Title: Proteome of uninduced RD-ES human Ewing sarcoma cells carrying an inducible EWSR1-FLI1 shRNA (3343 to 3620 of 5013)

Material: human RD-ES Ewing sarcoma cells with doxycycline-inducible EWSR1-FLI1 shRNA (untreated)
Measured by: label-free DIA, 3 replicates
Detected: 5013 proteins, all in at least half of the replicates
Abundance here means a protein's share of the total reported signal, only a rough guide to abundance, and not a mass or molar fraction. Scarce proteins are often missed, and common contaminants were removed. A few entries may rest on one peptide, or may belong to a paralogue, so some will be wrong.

rank,symbol,name,share (ppm)
3343,ATAD3B,ATPase family AAA domain-containing protein 3B,15
3344,TONSL,Tonsoku-like protein,15
3345,STK3,Serine/threonine-protein kinase 3,15
3346,UBXN6,UBX domain-containing protein 6,15
3347,RAB4A,Ras-related protein Rab-4A,15
3348,DDX31,ATP-dependent DNA helicase DDX31,15
3349,STX3,Syntaxin-3,15
3350,PLCH1,"1-phosphatidylinositol 4,5-bisphosphate phosphodiesterase eta-1",15
3351,SBF1,Myotubularin-related protein 5,15
3352,UBQLN4,Ubiquilin-4,15
3353,HDHD2,Haloacid dehalogenase-like hydrolase domain-containing protein 2,15
3354,UBE2G1,Ubiquitin-conjugating enzyme E2 G1,15
3355,TOM1L2,TOM1-like protein 2,15
3356,DLC1,Rho GTPase-activating protein 7,15
3357,BPGM,Bisphosphoglycerate mutase,15
3358,MPEG1,Macrophage-expressed gene 1 protein,14
3359,KLHDC3,Kelch domain-containing protein 3,14
3360,SPG21,Maspardin,14
3361,EPN1,Epsin-1,14
3362,MRPS15,Small ribosomal subunit protein uS15m,14
3363,CNKSR2,Connector enhancer of kinase suppressor of ras 2,14
3364,TOM1,Target of Myb1 membrane trafficking protein,14
3365,DMAC1,Distal membrane-arm assembly complex protein 1,14
3366,C11orf54,Ester hydrolase C11orf54,14
3367,WLS,Protein wntless homolog,14
3368,ERCC6L,DNA excision repair protein ERCC-6-like,14
3369,UPF3B,Regulator of nonsense transcripts 3B,14
3370,CISD1,CDGSH iron-sulfur domain-containing protein 1,14
3371,BCL2L13,Bcl-2-like protein 13,14
3372,CENPK,Centromere protein K,14
3373,SCARB1,Scavenger receptor class B member 1,14
3374,MTPN,Myotrophin,14
3375,EXOSC4,Exosome complex component RRP41,14
3376,ZNF330,Zinc finger protein 330,14
3377,ALDH2,"Aldehyde dehydrogenase, mitochondrial",14
3378,ERMP1,Endoplasmic reticulum metallopeptidase 1,14
3379,ASPSCR1,Tether containing UBX domain for GLUT4,14
3380,DHX57,Putative ATP-dependent RNA helicase DHX57,14
3381,FKBP14,Peptidyl-prolyl cis-trans isomerase FKBP14,14
3382,PTGIS,Prostacyclin synthase,14
3383,MRPS28,Small ribosomal subunit protein bS1m,14
3384,INPP1,Inositol polyphosphate 1-phosphatase,14
3385,VPS51,Vacuolar protein sorting-associated protein 51 homolog,14
3386,BLM,RecQ-like DNA helicase BLM,14
3387,GGA1,ADP-ribosylation factor-binding protein GGA1,14
3388,CTDSPL2,CTD small phosphatase-like protein 2,14
3389,TOR1B,Torsin-1B,14
3390,ELMOD2,ELMO domain-containing protein 2,14
3391,RWDD4,RWD domain-containing protein 4,14
3392,SUGP1,SURP and G-patch domain-containing protein 1,14
3393,TBC1D24,TBC1 domain family member 24,14
3394,IFT81,Intraflagellar transport protein 81 homolog,14
3395,ANKRD28,Serine/threonine-protein phosphatase 6 regulatory ankyrin repeat subunit A,14
3396,CHMP7,Charged multivesicular body protein 7,14
3397,CRYZL1,Quinone oxidoreductase-like protein 1,14
3398,WDFY4,WD repeat- and FYVE domain-containing protein 4,14
3399,CASK,Peripheral plasma membrane protein CASK,14
3400,ELMO2,Engulfment and cell motility protein 2,14
3401,PLAUR,Urokinase plasminogen activator surface receptor,14
3402,PFKFB3,"6-phosphofructo-2-kinase/fructose-2,6-bisphosphatase 3",14
3403,NGDN,Neuroguidin,14
3404,TBC1D8B,TBC1 domain family member 8B,14
3405,ERI3,ERI1 exoribonuclease 3,14
3406,TOMM7,Mitochondrial import receptor subunit TOM7 homolog,14
3407,DNAJB12,DnaJ homolog subfamily B member 12,14
3408,SYNRG,Synergin gamma,14
3409,ZCCHC8,Zinc finger CCHC domain-containing protein 8,14
3410,CLTB,Clathrin light chain B,14
3411,CHMP2A,Charged multivesicular body protein 2a,14
3412,MAP4K5,Mitogen-activated protein kinase kinase kinase kinase 5,14
3413,KNTC1,Kinetochore-associated protein 1,14
3414,CZIB,CXXC motif containing zinc binding protein,14
3415,TACC3,Transforming acidic coiled-coil-containing protein 3,14
3416,UNC119B,Protein unc-119 homolog B,14
3417,PDYN,Proenkephalin-B,14
3418,ELOVL1,Very long chain fatty acid elongase 1,14
3419,ATPAF1,ATP synthase mitochondrial F1 complex assembly factor 1,14
3420,RPL26L1,Ribosomal protein uL24-like,14
3421,INTS6,Integrator complex subunit 6,14
3422,PARG,Poly(ADP-ribose) glycohydrolase,14
3423,CRLF3,Cytokine receptor-like factor 3,13
3424,TIMELESS,Protein timeless homolog,13
3425,PCIF1,mRNA (2'-O-methyladenosine-N(6)-)-methyltransferase,13
3426,EBP,"3-beta-hydroxysteroid-Delta(8),Delta(7)-isomerase",13
3427,EPM2AIP1,EPM2A-interacting protein 1,13
3428,CCDC9,Coiled-coil domain-containing protein 9,13
3429,EXOC5,Exocyst complex component 5,13
3430,ESCO2,N-acetyltransferase ESCO2,13
3431,NDUFA6,NADH dehydrogenase [ubiquinone] 1 alpha subcomplex subunit 6,13
3432,TAX1BP3,Tax1-binding protein 3,13
3433,TGOLN2,Trans-Golgi network integral membrane protein 2,13
3434,ADD2,Beta-adducin,13
3435,EHMT1,Histone-lysine N-methyltransferase EHMT1,13
3436,GMPPA,Mannose-1-phosphate guanylyltransferase regulatory subunit alpha,13
3437,MRPS6,Small ribosomal subunit protein bS6m,13
3438,OTULIN,Ubiquitin thioesterase otulin,13
3439,COX5A,"Cytochrome c oxidase subunit 5A, mitochondrial",13
3440,REXO4,RNA exonuclease 4,13
3441,FADD,FAS-associated death domain protein,13
3442,CDKAL1,Threonylcarbamoyladenosine tRNA methylthiotransferase,13
3443,CASP2,Caspase-2,13
3444,LLPH,Protein LLP homolog,13
3445,MRPS25,Small ribosomal subunit protein mS25,13
3446,HSPG2,Basement membrane-specific heparan sulfate proteoglycan core protein,13
3447,NDUFAB1,"Acyl carrier protein, mitochondrial",13
3448,SLFN11,Schlafen family member 11,13
3449,ZNF512,Zinc finger protein 512,13
3450,S100A13,Protein S100-A13,13
3451,NACC1,Nucleus accumbens-associated protein 1,13
3452,WIZ,Protein Wiz,13
3453,TRABD,TraB domain-containing protein,13
3454,PAK1,Serine/threonine-protein kinase PAK 1,13
3455,DPM3,Dolichol-phosphate mannosyltransferase subunit 3,13
3456,HLTF,Helicase-like transcription factor,13
3457,DCUN1D1,DCN1-like protein 1,13
3458,CAV2,Caveolin-2,13
3459,ROMO1,Reactive oxygen species modulator 1,13
3460,KIF21A,Kinesin-like protein KIF21A,13
3461,DDX51,ATP-dependent RNA helicase DDX51,13
3462,POLRMT,"DNA-directed RNA polymerase, mitochondrial",13
3463,AP1S2,AP-1 complex subunit sigma-2,13
3464,VAMP7,Vesicle-associated membrane protein 7,13
3465,MED23,Mediator of RNA polymerase II transcription subunit 23,13
3466,PURA,Transcriptional activator protein Pur-alpha,13
3467,NHEJ1,Non-homologous end-joining factor 1,13
3468,FHIP2A,FHF complex subunit HOOK interacting protein 2A,13
3469,SERPINB8,Serpin B8,13
3470,NEO1,Neogenin,13
3471,PTPRB,Receptor-type tyrosine-protein phosphatase beta,13
3472,VPS28,Vacuolar protein sorting-associated protein 28 homolog,13
3473,TRAF1,TNF receptor-associated factor 1,13
3474,DAXX,Death domain-associated protein 6,13
3475,ARHGAP25,Rho GTPase-activating protein 25,13
3476,BRAP,BRCA1-associated protein,13
3477,PRKACA,cAMP-dependent protein kinase catalytic subunit alpha,13
3478,MRPL43,Large ribosomal subunit protein mL43,13
3479,GTF3C2,General transcription factor 3C polypeptide 2,13
3480,H1-2,Histone H1.2,13
3481,NFIC,Nuclear factor 1 C-type,13
3482,AKAP17A,A-kinase anchor protein 17A,13
3483,NCKAP1L,Nck-associated protein 1-like,13
3484,SPNS1,Protein spinster homolog 1,13
3485,ITCH,E3 ubiquitin-protein ligase Itchy homolog,13
3486,METTL1,tRNA (guanine-N(7)-)-methyltransferase,13
3487,MCAT,"Malonyl-CoA-acyl carrier protein transacylase, mitochondrial",13
3488,LCLAT1,Lysocardiolipin acyltransferase 1,13
3489,ARL6IP5,PRA1 family protein 3,13
3490,TUBGCP2,Gamma-tubulin complex component 2,13
3491,ACAD8,"Isobutyryl-CoA dehydrogenase, mitochondrial",13
3492,MSI2,RNA-binding protein Musashi homolog 2,13
3493,MARK3,MAP/microtubule affinity-regulating kinase 3,13
3494,CDIPT,CDP-diacylglycerol--inositol 3-phosphatidyltransferase,13
3495,ZNF277,Zinc finger protein 277,13
3496,EPG5,Ectopic P granules protein 5 homolog,13
3497,TCF12,Transcription factor 12,13
3498,CHID1,Chitinase domain-containing protein 1,13
3499,MRPL27,Large ribosomal subunit protein bL27m,13
3500,SMAP1,Stromal membrane-associated protein 1,12
3501,ACTN2,Alpha-actinin-2,12
3502,HSD17B2,17-beta-hydroxysteroid dehydrogenase type 2,12
3503,LGALSL,Galectin-related protein,12
3504,UBQLN1,Ubiquilin-1,12
3505,CREBRF,CREB3 regulatory factor,12
3506,CALCOCO1,Calcium-binding and coiled-coil domain-containing protein 1,12
3507,CTSC,Dipeptidyl peptidase 1,12
3508,ATP6V0A2,V-type proton ATPase 116 kDa subunit a 2,12
3509,KIRREL1,Kin of IRRE-like protein 1,12
3510,MAPKAPK2,MAP kinase-activated protein kinase 2,12
3511,CCDC80,Coiled-coil domain-containing protein 80,12
3512,SCO1,"Protein SCO1 homolog, mitochondrial",12
3513,SSU72,RNA polymerase II subunit A C-terminal domain phosphatase SSU72,12
3514,EMC3,ER membrane protein complex subunit 3,12
3515,SCAF11,Protein SCAF11,12
3516,CIT,Citron Rho-interacting kinase,12
3517,LIPA,Lysosomal acid lipase/cholesteryl ester hydrolase,12
3518,ZMYM3,Zinc finger MYM-type protein 3,12
3519,DFFA,DNA fragmentation factor subunit alpha,12
3520,TBC1D10B,TBC1 domain family member 10B,12
3521,POLR3D,DNA-directed RNA polymerase III subunit RPC4,12
3522,PDLIM1,PDZ and LIM domain protein 1,12
3523,RAB8B,Ras-related protein Rab-8B,12
3524,STING1,Stimulator of interferon genes protein,12
3525,HS1BP3,HCLS1-binding protein 3,12
3526,NOL7,U3 small nucleolar RNA-associated protein NOL7,12
3527,AGFG1,Arf-GAP domain and FG repeat-containing protein 1,12
3528,TMEM11,"Transmembrane protein 11, mitochondrial",12
3529,GADD45GIP1,Large ribosomal subunit protein mL64,12
3530,CTNNA2,Catenin alpha-2,12
3531,SNAP23,Synaptosomal-associated protein 23,12
3532,NHSL3,NHS-like protein 3,12
3533,CEPT1,Choline/ethanolaminephosphotransferase 1,12
3534,SREK1,Splicing regulatory glutamine/lysine-rich protein 1,12
3535,THUMPD3,tRNA (guanine(6)-N(2))-methyltransferase THUMP3,12
3536,PSMC3IP,Homologous-pairing protein 2 homolog,12
3537,SLC25A17,Peroxisomal membrane protein PMP34,12
3538,URM1,Ubiquitin-related modifier 1,12
3539,FJX1,Four-jointed box protein 1,12
3540,ASF1B,Histone chaperone ASF1B,12
3541,NSD2,Histone-lysine N-methyltransferase NSD2,12
3542,DLGAP4,Disks large-associated protein 4,12
3543,MAPK9,Mitogen-activated protein kinase 9,12
3544,MRPS11,Small ribosomal subunit protein uS11m,12
3545,KRTCAP2,Dolichyl-diphosphooligosaccharide--protein glycosyltransferase subunit KCP2,12
3546,TBL1X,F-box-like/WD repeat-containing protein TBL1X,12
3547,AARSD1,Alanyl-tRNA editing protein Aarsd1,12
3548,EDIL3,EGF-like repeat and discoidin I-like domain-containing protein 3,12
3549,UBA52,Ubiquitin-ribosomal protein eL40 fusion protein,12
3550,CGGBP1,CGG triplet repeat-binding protein 1,12
3551,PHAX,Phosphorylated adapter RNA export protein,12
3552,EMC2,ER membrane protein complex subunit 2,12
3553,ALG5,Dolichyl-phosphate beta-glucosyltransferase,12
3554,SCAMP1,Secretory carrier-associated membrane protein 1,12
3555,MAB21L4,Protein mab-21-like 4,12
3556,CMSS1,Protein CMSS1,12
3557,MAGED1,Melanoma-associated antigen D1,12
3558,WDR11,WD repeat-containing protein 11,12
3559,DOLPP1,Dolichyldiphosphatase 1,12
3560,HIBADH,"3-hydroxyisobutyrate dehydrogenase, mitochondrial",12
3561,NAV1,Neuron navigator 1,12
3562,UNG,Uracil-DNA glycosylase,12
3563,RANBP10,Ran-binding protein 10,12
3564,FUNDC2,FUN14 domain-containing protein 2,12
3565,ADI1,Acireductone dioxygenase,12
3566,IL1RL1,Interleukin-1 receptor-like 1,12
3567,PODXL,Podocalyxin,12
3568,WNK1,Serine/threonine-protein kinase WNK1,12
3569,TMEM230,Transmembrane protein 230,12
3570,RPIA,Ribose-5-phosphate isomerase,12
3571,ATP11C,Phospholipid-transporting ATPase IG,12
3572,CCDC50,Coiled-coil domain-containing protein 50,12
3573,SMG1,Serine/threonine-protein kinase SMG1,12
3574,ALG1,Chitobiosyldiphosphodolichol beta-mannosyltransferase,12
3575,KIF1A,Kinesin-like protein KIF1A,12
3576,FAM3C,Protein FAM3C,12
3577,STXBP6,Syntaxin-binding protein 6,12
3578,IDH3G,"Isocitrate dehydrogenase [NAD] subunit gamma, mitochondrial",12
3579,HIF1AN,Hypoxia-inducible factor 1-alpha inhibitor,12
3580,KEAP1,Kelch-like ECH-associated protein 1,12
3581,PPIE,Peptidyl-prolyl cis-trans isomerase E,12
3582,UBL4A,Ubiquitin-like protein 4A,11
3583,MRPL28,Large ribosomal subunit protein bL28m,11
3584,MAEA,E3 ubiquitin-protein transferase MAEA,11
3585,FTSJ1,tRNA (cytidine(32)/guanosine(34)-2'-O)-methyltransferase,11
3586,LGALS3BP,Galectin-3-binding protein,11
3587,MLYCD,"Malonyl-CoA decarboxylase, mitochondrial",11
3588,ARID1B,AT-rich interactive domain-containing protein 1B,11
3589,SPARC,SPARC,11
3590,ARHGEF7,Rho guanine nucleotide exchange factor 7,11
3591,ORC4,Origin recognition complex subunit 4,11
3592,PTPN2,Tyrosine-protein phosphatase non-receptor type 2,11
3593,UBAP1,Ubiquitin-associated protein 1,11
3594,ARL8A,ADP-ribosylation factor-like protein 8A,11
3595,LMF2,Lipase maturation factor 2,11
3596,PAXBP1,PAX3- and PAX7-binding protein 1,11
3597,GAPDHS,"Glyceraldehyde-3-phosphate dehydrogenase, testis-specific",11
3598,MAP2K4,Dual specificity mitogen-activated protein kinase kinase 4,11
3599,RALB,Ras-related protein Ral-B,11
3600,TRMT61A,tRNA (adenine(58)-N(1))-methyltransferase catalytic subunit TRMT61A,11
3601,KIAA2013,Uncharacterized protein KIAA2013,11
3602,LYN,Tyrosine-protein kinase Lyn,11
3603,COX20,"Cytochrome c oxidase assembly protein COX20, mitochondrial",11
3604,ITGAM,Integrin alpha-M,11
3605,RHOBTB3,Rho-related BTB domain-containing protein 3,11
3606,MRPS30,Large ribosomal subunit protein mL65,11
3607,CDK12,Cyclin-dependent kinase 12,11
3608,SP100,Nuclear autoantigen Sp-100,11
3609,NCK2,Cytoplasmic protein NCK2,11
3610,NFATC2IP,NFATC2-interacting protein,11
3611,MYO1A,Unconventional myosin-Ia,11
3612,SUMO1,Small ubiquitin-related modifier 1,11
3613,YTHDF1,YTH domain-containing family protein 1,11
3614,ESAM,Endothelial cell-selective adhesion molecule,11
3615,ABRAXAS2,BRISC complex subunit Abraxas 2,11
3616,SH3BGRL3,SH3 domain-binding glutamic acid-rich-like protein 3,11
3617,TFCP2,Alpha-globin transcription factor CP2,11
3618,EIF1AX,"Eukaryotic translation initiation factor 1A, X-chromosomal",11
3619,HS2ST1,Heparan sulfate 2-O-sulfotransferase 1,11
3620,ZFP91,E3 ubiquitin-protein ligase ZFP91,11